**PTPRZ1, Receptor-type tyrosine-protein phosphatase zeta, Bos taurus [F1MGK5]**

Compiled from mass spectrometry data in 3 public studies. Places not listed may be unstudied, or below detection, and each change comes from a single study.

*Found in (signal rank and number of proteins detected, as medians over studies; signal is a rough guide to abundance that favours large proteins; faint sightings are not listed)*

- arcuate nucleus: rank 220 of 4300 (1 study)
- cerebral cortex: rank 400 of 1200 (1 study)
- vitreous humor: rank 680 of 1200 (1 study)